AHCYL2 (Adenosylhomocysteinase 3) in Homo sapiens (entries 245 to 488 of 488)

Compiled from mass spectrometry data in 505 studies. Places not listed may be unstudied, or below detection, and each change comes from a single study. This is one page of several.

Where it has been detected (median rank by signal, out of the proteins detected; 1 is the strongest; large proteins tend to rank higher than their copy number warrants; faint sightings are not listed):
mature monocyte-derived dendritic cells; #2500 of 3800 (1 study)
organotypic epidermis; #3400 of 6700 (1 study)
OE33 cells; #2500 of 3700 (1 study)
LM2 cells; #3600 of 7400 (1 study)
HEK293 cells; #3500 of 7100 (23 studies, middle half 2200 to 4600)
temporal artery; #2700 of 4200 (1 study)
HaCaT cells; #3700 of 7700 (2 studies, 1400 to 6000)
N/TERT-1 keratinocytes; #3500 of 6900 (1 study)
skin-derived mast cells; #2700 of 4100 (1 study)
ovarian tumor; #4000 of 8900 (1 study)
Ewing sarcoma cells; #3600 of 7300 (1 study)
MCF10A cells; #3600 of 7300 (4 studies, 2400 to 4000)
endothelial colony forming cells; #3900 of 8300 (1 study)
Jurkat cells; #3700 of 7500 (6 studies, 2800 to 5600)
SaOS-2 cells; #3200 of 5400 (2 studies, 2600 to 3700)
skin organoid epidermis; #3700 of 7100 (1 study)
adrenal gland; #3300 of 5600 (2 studies, 2400 to 4200)
medulloblastoma tumor; #4000 of 8300 (1 study)
HFFF2 cells (Homo sapiens with Human betaherpesvirus 5); #3600 of 6800 (1 study)
occipital artery; #2900 of 4200 (1 study)
iPSC-derived neural cells; #4000 of 8300 (1 study)
LNCaP AI cells; #3700 of 6700 (1 study)
metastatic pancreatic ductal adenocarcinoma tumor; #3800 of 7000 (1 study)
MIA PaCa-2 cells; #3800 of 7000 (3 studies, 1600 to 4100)
double-positive cells; #3400 of 5800 (1 study)
Calu-3 cells; #3900 of 7400 (2 studies, 3000 to 4800)
LX-2 cells; #3900 of 7300 (2 studies, 3500 to 4300)
jejunal mucosa; #3700 of 6400 (1 study)
BT-474 cells; #3500 of 5800 (4 studies, 650 to 5300)
luminal progenitor cells; #3500 of 5800 (1 study)
liver metastasis; #3900 of 7000 (1 study)
neurons; #3500 of 5800 (1 study)
craniopharyngioma; #3300 of 5300 (1 study)
PC-3 cells; #3900 of 7200 (2 studies, 3800 to 4100)
neural progenitor cells; #4000 of 7300 (3 studies, 3900 to 4900)
KM12L4a cells; #3500 of 5600 (1 study)
QBI-293 cells; #4000 of 7000 (1 study)
telencephalic organoids; #3700 of 5900 (1 study)
HUVEC; #4400 of 8500 (3 studies, 3200 to 5100)
medulloblastoma; #4200 of 7700 (2 studies, 3900 to 4500)
D283 Med cells; #4700 of 9600 (1 study)
KM12C cells; #3900 of 6800 (1 study)
HCCLM3 cells; #3700 of 5800 (1 study)
dermal fibroblasts; #3700 of 5700 (3 studies, 1300 to 3800)
BT-20 cells; #4400 of 8100 (1 study)
tumor; #3900 of 6200 (1 study)
embryoid bodies; #4800 of 9500 (1 study)
MDA-MB-468 cells; #5100 of 11000 (1 study)
AMO-1 cells; #3600 of 5300 (1 study)
293T cells; #4400 of 7600 (1 study)
HAP1 cells; #4600 of 8300 (2 studies, 4500 to 4600)
SW480 cells; #4600 of 8500 (2 studies, 4400 to 4900)
U1 cells (Homo sapiens with Human immunodeficiency virus 1); #4000 of 6400 (1 study)
A431 cells; #4500 of 7900 (1 study)
K562 cells; #4400 of 7700 (5 studies, 1500 to 5500)
Flp-In 293 cells; #4400 of 7700 (1 study)
1321N1 cells; #5300 of 11000 (1 study)
mesenchymal stem cells; #4200 of 6900 (2 studies, 3400 to 5000)
293T cells (Homo sapiens with Severe acute respiratory syndrome coronavirus 2); #4400 of 7600 (1 study)
SK-MEL-2 cells; #4100 of 6600 (1 study)
A375 cells; #4600 of 8100 (3 studies, 1200 to 5500)
A673 cells; #4100 of 6300 (1 study)
Huh7 cells; #4600 of 7900 (6 studies, 1600 to 5200)
A549-ACE2 cells (Homo sapiens with Severe acute respiratory syndrome coronavirus 2); #4100 of 6300 (1 study)
Ramos cells; #4200 of 6700 (2 studies, 4100 to 4400)
NB1 cells; #4700 of 8300 (2 studies, 4600 to 4900)
iPSC-derived macrophages; #4400 of 7200 (2 studies, 2800 to 6100)
HFFF2 cells; #4300 of 6700 (1 study)
GSC456 glioblastoma stem cells; #4400 of 7000 (1 study)
TT cells; #4700 of 8100 (1 study)
RKO cells; #4500 of 7300 (1 study)
A549-ACE2 cells; #4200 of 6300 (1 study)
cultured breast cell line; #4400 of 6900 (1 study)
Huh7 cells (Homo sapiens with Severe acute respiratory syndrome coronavirus 2); #4700 of 7600 (1 study)
A549 cells (Homo sapiens with Simian adenovirus Y25 with Severe acute respiratory syndrome coronavirus 2); #4300 of 6400 (1 study)
U2OS cells; #4700 of 7700 (2 studies, 2900 to 6600)
valve interstitial cells; #4700 of 7600 (1 study)
peripheral blood mononuclear cells; #4300 of 6500 (2 studies, 4000 to 4600)
KBM-7 cells; #4700 of 7500 (1 study)
synovial membrane; #4500 of 7000 (1 study)
thoracic aorta; #4500 of 6800 (1 study)
THP-1 cells; #4500 of 6600 (2 studies, 4100 to 4800)
microglia; #4700 of 7200 (1 study)
cultured cancer cells; #5200 of 8300 (1 study)
RC-K8 cells; #5000 of 7800 (1 study)
NCI-H1975 cells; #5100 of 7900 (1 study)
AML cells; #4600 of 6600 (1 study)
Merkel cell carcinoma xenograft tumor (Homo sapiens with Mus musculus); #5900 of 11000 (1 study)
kidney tubular epithelial cells; #5500 of 9200 (1 study)
LPS141 cells; #5300 of 8200 (1 study)
MCF7 and T47D cells; #5100 of 7400 (1 study)
HCT116 cells; #5400 of 8300 (7 studies, 2800 to 6000)
SW620 cells; #5300 of 7900 (1 study)
MV4-11 cells; #5500 of 8400 (2 studies, 5200 to 5900)
BLM cells; #5300 of 7700 (1 study)
NCI-H929 cells; #5600 of 8500 (1 study)
HEK293 Flp-In cells; #5600 of 8400 (1 study)
NALM-6 cells; #5500 of 8100 (1 study)
head and neck squamous cell carcinoma tumor; #5900 of 9200 (1 study)
mobilized peripheral blood CD34+ cells; #5600 of 8300 (1 study)
T-REx-293 cells; #5900 of 8900 (1 study)

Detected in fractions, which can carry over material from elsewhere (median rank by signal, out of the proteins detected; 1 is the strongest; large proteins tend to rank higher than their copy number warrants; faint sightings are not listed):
SiHa cells, cytoplasm; #41 of 2200 (1 study)
retinal pigment epithelium, mitochondria-enriched fraction; #450 of 4100 (1 study)
fibroblasts, cytosol; #650 of 6100 (1 study)
fibroblasts, cytosol (Homo sapiens with Murine respirovirus); #780 of 5900 (1 study)
retina, extracellular vesicles; #380 of 1300 (1 study)
K562 cells, lysosomal insoluble fraction; #650 of 3600 (1 study)
HEK293T cells, microsomes; #900 of 6400 (1 study)
K562 cells, lysosomes; #700 of 3700 (1 study)
HEK293T cells, REEP5-positive ER membrane vesicles; #720 of 3700 (1 study)
engineered vascular tissue, ECM-enriched extract (guanidine); #1100 of 7800 (1 study)
hippocampus, lysis buffer extract; #830 of 4300 (1 study)
amniotic fluid, extracellular vesicles; #780 of 3400 (1 study)
fetal cortex cerebroids, insoluble extracellular matrix fraction; #730 of 2500 (1 study)
bronchial epithelial cells, mucus; #920 of 4000 (1 study)
engineered vascular tissue, soluble extract; #1400 of 8100 (1 study)
brain microvascular endothelial cells, extracellular vesicles; #830 of 2900 (1 study)
nasal epithelial cells, mucus; #980 of 4000 (1 study)
hippocampus, RIPA buffer extract; #1000 of 4200 (1 study)
iPSC-derived motor neurons, synaptosomes; #990 of 3300 (1 study)
angular gyrus, sarkosyl-insoluble fraction; #1100 of 4000 (1 study)
retina, lysis buffer extract; #1200 of 4400 (1 study)
retina, RIPA buffer extract; #1200 of 4600 (1 study)
cerebral cortex, microvessels; #1500 of 6100 (1 study)
HBEC34-KT cells, culture medium; #1500 of 5000 (1 study)

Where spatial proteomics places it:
cytosol, including cytoskeleton; NCI-H322 cells
plasma membrane (UniProt gives cytoplasm and microsome); HEK293 cells
cytosol; SGBS preadipocytes

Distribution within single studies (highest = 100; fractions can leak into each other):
HCC1419 cells 100, HCC1143 cells 62, BT-20 cells 61, SUM149PT cells 55, down to T47D cells 47
HCC2157 cells 100, SUM185PE cells 76, MDA-MB-468 cells 75, MDA-MB-453 cells 69, down to HCC1599 cells 56
CCRF-HSB-2 cells 100, COG-LL-355h cells 87, Jurkat cells 85, TALL-104 cells 74, down to KOPN-8 cells 28
NUGC cells 100, HFE cells 37, MKN cells 31
NCI-H2030 cells 100, SK-MEL-2 cells 68, MCF7 cells 55, Jurkat cells 50, down to K562 cells 12
fractions of neural stem cells: cytosol 100, whole 80, nucleus 34
MOLM-16 cells 100, NOMO-1 cells 55, K562 cells 50

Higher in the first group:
human 22Rv1 prostate cancer cells vs human RWPE-1 benign prostate epithelial cells; 22Rv1 prostate cancer cells vs benign RWPE-1 cells, both in MEM: 1.6x (n=3)
human Calu-3 cells; SARS-CoV-2 infection (24 h) vs mock: 2.1x (n=3)
human CHLA-25 Ewing sarcoma cells with doxycycline-inducible EWSR1-ERG shRNA; doxycycline-induced EWSR1-ERG knockdown vs untreated: 1.8x (n=3)
differentiated epithelial cells of human colon organoids grown in vitro vs stem cells of human colon organoids grown in vitro; differentiated cells vs stem cells: 2x (n=3)
10-week cortical organoids differentiated from human induced pluripotent stem cells vs human induced pluripotent stem cells (UCLiOO017-A-1 line); cortical organoids (IDMA medium) vs undifferentiated iPSCs: 2.7x (n=3)
10-week cortical organoids differentiated from human induced pluripotent stem cells vs human induced pluripotent stem cells (UCLiOO017-A-1 line); cortical organoids (BrainPhys medium) vs undifferentiated iPSCs: 2.8x (n=3)
cultured human cells; FBL knockdown vs scrambled control, 96 h: 1.4x (n=3)
human neural stem cells differentiated in culture for 14 days vs human neural stem cells in culture; 14 days of differentiation (PBS) vs undifferentiated: 1.6x (n=3)
human neocortex-derived neuroepithelial stem cell cultures; 30 days of differentiation vs undifferentiated stem cells: 4.6x (n=3)
human neocortex-derived neuroepithelial stem cell cultures; 60 days of differentiation vs undifferentiated stem cells: 4.6x (n=3)
human neocortex-derived neuroepithelial stem cell cultures; 90 days of differentiation vs undifferentiated stem cells: 6.5x (n=3)
human neocortex-derived neuroepithelial stem cell cultures; 120 days of differentiation vs undifferentiated stem cells: 12x (n=2)
human DLD-1 colorectal cancer cells; WEHI-092 (10 µM, 6 h) vs DMSO: 1.6x (n=5)
human DLD-1 colorectal adenocarcinoma cells; WEHI-092 (6 h) vs DMSO: 1.6x (n=5)
patient-derived GNS166 glioma stem cells cultured as adherent neural stem cell cultures; 5 µM FRB44 vs untreated: 2.5x (n=4)
patient-derived GNS166 glioma stem cells cultured as adherent neural stem cell cultures; 5 µM FRB56 vs untreated: 2.5x (n=4)
human GSC456 glioblastoma stem cells; YRDC knockdown vs control knockdown, both in high threonine medium: 1.4x (n=4)
human HL-60 acute myeloid leukemia cells; venetoclax-azacitidine resistant subline vs parental: 1.7x (n=4)
human HT29 colorectal cancer cells; PHD2 and GSTP1 double knockout vs control: 1.7x (n=3)
proliferative early-passage human IMR90 lung fibroblasts; Inflachromene (5 days) vs untreated: 2.3x (n=3)
proliferative early-passage human IMR90 lung fibroblasts; serum starvation (0.01% FBS, 1 day) vs complete medium: 1.6x (n=3)
human iPSC-derived cells carrying doxycycline-inducible NGN2, cultured feeder-free; day 7 of neuronal induction vs undifferentiated iPSCs: 1.8x (n=3)
human iPSC-derived cells carrying doxycycline-inducible NGN2, cultured feeder-free; day 14 of neuronal induction vs undifferentiated iPSCs: 2.6x (n=3)
human KOLF2.1J iPSCs differentiated into neurons in culture; day 14 of neuronal differentiation vs undifferentiated iPSCs: 1.7x (n=5)
human KOLF2.1J iPSCs differentiated into neurons in culture; day 21 of neuronal differentiation vs undifferentiated iPSCs: 1.9x (n=5)
human KOLF2.1J iPSCs differentiated into neurons in culture; day 28 of neuronal differentiation vs undifferentiated iPSCs: 2x (n=5)
human jejunal enteroids derived from adult stem cells; basal-out suspension culture vs Matrigel culture, both in differentiation medium for 6 days: 4.5x (n=4)
human jejunal enteroids derived from adult stem cells; apical-out suspension culture vs Matrigel culture, both in differentiation medium for 6 days: 5.8x (n=4)
human K562 leukemia cells; CDS2 knockout vs control sgRNA: 1.5x (n=4)
lysosomes isolated by Lyso-IP from human K562 CRISPRi cells (total lysosomal extract); MYLIP knockdown vs non-targeting control: 1.7x (n=3)
lysosomes isolated by Lyso-IP from human K562 CRISPRi cells (total lysosomal extract); ATP6V1E1 knockdown vs non-targeting control: 3.3x (n=3)
adjacent non-tumour kidney tissue from patients with chromophobe renal cell carcinoma; chromophobe renal cell carcinoma tumour vs adjacent healthy kidney tissue: 1.8x (n=10)
immortalized human KM155C25 skeletal muscle satellite cells; differentiation day 3 (72 h) vs proliferating myoblasts (day -1): 1.5x (n=3)
immortalized human KM155C25 skeletal muscle satellite cells; differentiation day 4 (96 h) vs proliferating myoblasts (day -1): 1.4x (n=3)
human LNCaP prostate cancer cells vs human RWPE-1 benign prostate epithelial cells; LNCaP prostate cancer cells vs benign RWPE-1 cells, both in MEM: 2x (n=3)
human LNCaP cells grown in charcoal-stripped serum medium; 10 nM R1881 vs ethanol vehicle: 1.7x (n=3)
human MDA-MB-231 breast cancer cells; palbociclib (7 days) vs DMSO, in serum-containing medium: 1.8x (n=2)
human MDA-MB-231 breast cancer cells; palbociclib (7 days) vs DMSO, serum-free medium for the last 24 h: 1.8x (n=3)
human MDA-MB-231 triple-negative breast cancer cells; radioresistant vs parental (radiosensitive): 29x (n=3)
iPSC-derived neural stem cells from human donors; 3D neurosphere culture vs 2D monolayer culture: 1.4x (n=5)
3D neural stem cell spheroids derived from human SBAD2 iPSCs by neural induction vs human SBAD2 induced pluripotent stem cells; day 21 neural stem cells vs day 0 iPSCs: 2x (n=5)
human high-grade serous ovarian cancer cells; MEK inhibitor (72 h) vs DMSO: 1.6x (n=3)
human PANC-1 pancreatic cancer cells; RMC-7977 (168 h) vs DMSO: 2.6x (n=3)
human PC3 prostate cancer cells vs human RWPE-1 benign prostate epithelial cells; PC3 prostate cancer cells vs benign RWPE-1 cells, both in MEM: 2.1x (n=3)
human ReNcell neural stem cells differentiated into neurons; day 3 vs day 0 of neuronal induction, 2D culture: 1.8x (n=2)
human ReNcell neural stem cells differentiated into neurons; day 8 vs day 0 of neuronal induction, 2D culture: 2.6x (n=2)
human ReNcell neural stem cells differentiated into neurons; day 18 vs day 0 of neuronal induction, 2D culture: 3x (n=2)
human ReNcell neural stem cells differentiated into neurons; day 3 vs day 0 of neuronal induction, 3D culture: 1.6x (n=2); this study has 2 more such comparisons
human SH-SY5Y neuroblastoma cells; differentiation for 10 days vs undifferentiated, wild type: 2x (n=3)
human pluripotent stem cells differentiating into cerebral organoids; 8 days vs 0 min of differentiation: 1.5x (n=4)
laser-microdissected grey matter of temporal cortex from human post-mortem brain; semantic dementia vs non-demented controls: 1.8x (n=22)
human U1 promonocytic cells latently infected with HIV-1; DON vs untreated: 1.4x (n=3)
human U1 promonocytic cells latently infected with HIV-1; DON plus prostratin vs untreated: 1.5x (n=3)
human VCaP prostate cancer cells after 2 days in hormone-deprived medium; 1 nM R1881 for 28 h vs DMSO: 1.7x (n=3)

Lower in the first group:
human A375 melanoma cells; gemcitabine (20 nM, 24 h) vs untreated: 1.6x (n=3)
ascending colon biopsies from pediatric patients; Crohn's disease affected area vs control: 3.4x (n=32)
ascending colon biopsies from pediatric patients; ulcerative colitis affected area vs control: 3.1x (n=30)
ascending colon biopsies from pediatric patients; Crohn's disease affected area vs non-affected area: 2.4x (n=32)
primary B cells isolated from human peripheral blood and cultured; EBV infection (2 days) vs uninfected: 1.3x (n=3)
primary B cells isolated from human peripheral blood and cultured; EBV infection (4 days) vs uninfected: 1.4x (n=3)
primary B cells isolated from human peripheral blood and cultured; EBV infection (7 days) vs uninfected: 1.4x (n=3)
primary B cells isolated from human peripheral blood and cultured; EBV infection (14 days) vs uninfected: 1.4x (n=3)
primary B cells isolated from human peripheral blood and cultured; EBV infection (28 days) vs uninfected: 1.3x (n=3)
sorted CD14++CD16- classical blood monocytes of adults; ARDS vs healthy control: 3.5x (n=4)
brain microvessels isolated from post-mortem human cortex; development group (neonates and infants) vs children and adults: 1.8x (n=10)
extracellular vesicles isolated from the interstitium of human colon tissue; colon tumour vs non-tumour mucosa: 3x (n=10)
formalin-fixed paraffin-embedded tissue from colorectal cancer patients; primary colorectal cancer tumour vs normal colon tissue: 2.9x (n=16)
colon tissue of patients with metastatic colorectal cancer; primary colorectal carcinoma vs normal adjacent mucosa: 4.7x (n=4)
colon tissue from colorectal cancer patients; colorectal cancer tumor vs adjacent normal tissue: 2.2x (n=45)
colon mucosa from surgical resections of humans; inflamed Crohn's disease vs non-IBD control: 2.1x (n=8)
human HEK293T cells; cysteine-free medium vs complete medium (24 h): 1.7x (n=4)
human HEK293T cells; MG132 vs DMSO in cysteine-free medium: 2.2x (n=4)
human HMC3 microglial cells; narciclasine (24 h) vs DMSO: 11x (n=3)
human HMC3 microglial cells; Torin2 (24 h) vs DMSO: 3.1x (n=3)
H9 human embryonic stem cells differentiating into induced neurons by NGN2 induction; day 4 vs day 0 of neuronal differentiation: 1.4x (n=2)
H9 human embryonic stem cells differentiating into induced neurons by NGN2 induction; day 6 vs day 0 of neuronal differentiation: 1.4x (n=2)
H9 human embryonic stem cells differentiating into induced neurons by NGN2 induction; day 8 vs day 0 of neuronal differentiation: 1.3x (n=2)
H9 human embryonic stem cells differentiating into induced neurons by NGN2 induction; day 10 vs day 0 of neuronal differentiation: 1.3x (n=2)
H9 human embryonic stem cells differentiating into induced neurons by NGN2 induction; day 12 vs day 0 of neuronal differentiation: 1.4x (n=2)
human iPSC-derived cardiomyocytes; day 60 vs day 5 of maturation, wild type: 3.2x (n=3)
human Ff-I01 iPSCs differentiated into hepatocyte-like cells in 2D culture; day 4 of differentiation vs day 0 iPSCs: 1.8x (n=2)
human Ff-I01 iPSCs differentiated into hepatocyte-like cells in 2D culture; day 7 of differentiation vs day 0 iPSCs: 2.4x (n=3)
human Ff-I01 iPSCs differentiated into hepatocyte-like cells in 2D culture; day 9 of differentiation vs day 0 iPSCs: 2.3x (n=3)
human Ff-I01 iPSCs differentiated into hepatocyte-like cells in 2D culture; day 11 of differentiation vs day 0 iPSCs: 2x (n=3)
human KM-12 colorectal cancer cells; 100 nM CG-428 (2 h) vs DMSO: 1.8x (n=3)
liver tissue of patients with metastatic colorectal cancer vs colon tissue of patients with metastatic colorectal cancer; liver metastasis vs normal adjacent colon mucosa: 5.6x (n=4)
early-stage non-small cell lung cancer tumours; squamous cell carcinoma vs adenocarcinoma: 1.5x (n=32)
early-stage non-small cell lung cancer tumours; large cell carcinoma vs adenocarcinoma: 1.4x (n=22)
early-stage non-small cell lung cancer tumours; large cell neuroendocrine carcinoma vs adenocarcinoma: 1.6x (n=10)
primary non-small cell lung tumours from patients; squamous cell carcinoma vs adenocarcinoma: 2.7x (n=24)
hSYN1::dTomato-positive cells FACS-sorted from telencephalic organoids grown from human H9 dual reporter stem cells; day 120 vs day 40 in hSYN1::dTomato+ neurons: 1.5x (n=3)
human OCI-Ly8 diffuse large B cell lymphoma cells; DOT1L inhibitor plus EZH2 inhibitor vs DMSO: 1.9x (n=4)
human induced pluripotent stem cell-derived retinal pigment epithelium monolayers; 48 h after enzymatic dissociation vs undissociated monolayer: 1.6x (n=3)
human SW620 colorectal adenocarcinoma cells vs human SW480 colorectal adenocarcinoma cells; SW620 vs SW480 cells: 1.4x (n=3)

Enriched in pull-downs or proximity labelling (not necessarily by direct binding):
anti-GFP pull-downs from human HEK293 cells expressing ZCCHC4-GFP vs anti-GFP pull-downs from human HEK293 cells expressing GFP; ZCCHC4-GFP pull-down vs GFP alone: quantified only in ZCCHC4-GFP (n=6)
StrepTactin pull-downs from doxycycline-induced human HEK 293 cells overexpressing a Strep-HA-tagged bait; SLC4A2 pull-down vs GFP alone: quantified only in SLC4A2 (n=2)
StrepTactin pull-downs from doxycycline-induced human HEK 293 cells overexpressing a Strep-HA-tagged bait; SLC4A3 pull-down vs GFP alone: quantified only in SLC4A3 (n=2)
StrepTactin pull-downs from doxycycline-induced human HEK 293 cells overexpressing a Strep-HA-tagged bait; SLC4A4 pull-down vs GFP alone: quantified only in SLC4A4 (n=2)
streptavidin pull-downs of biotinylated proteins from human HEK293 Flp-In cells expressing TurboID-RNF10 vs streptavidin pull-downs of biotinylated proteins from human HEK293 Flp-In cells expressing TurboID-eGFP; TurboID-RNF10 (24 h) pull-down vs TurboID-eGFP (6 h induction) pull-down: 2.2x (n=3)
antibody-guided proximity-labeling pull-downs from human HEK293T cells; anti-TOMM20 antibody vs control IgG: 5.4x (n=3)

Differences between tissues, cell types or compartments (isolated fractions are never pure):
Homo sapiens CD4+ T cells; nucleus vs cytosol, resting cells: 3.9x lower (n=3)
Homo sapiens CD4+ T cells; membrane/organelle fraction vs cytosol, resting cells: 2.3x lower (n=3)
human HEK293T cells expressing cleavable epitope-tagged SEC61b; microsomes vs cell lysate: 1.4x lower (n=3)
Homo sapiens iPSC-derived cortical neurons; neurites vs somata, wild-type ZNF804A: 1.9x higher (n=5)
sorted cells of the IDH1-mutant astrocytoma-derived line LGG275 after growth factor withdrawal; CD44-negative GLAST-negative oligodendrocyte-like cells vs CD44-positive GLAST-positive astrocyte-like cells: 2.5x lower (n=3)
human neural stem cells; nucleus vs whole cell input: 2.4x lower (n=4)
human neural stem cells; nucleus vs cytosol: 2.9x lower (n=4)
Homo sapiens; skull vs vertebra: 1.7x higher (n=15)

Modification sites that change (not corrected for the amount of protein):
S2 phosphorylation (Q96HN2): human retinal pigment epithelial cells; okadaic acid vs untreated: 2.9x higher (n=3)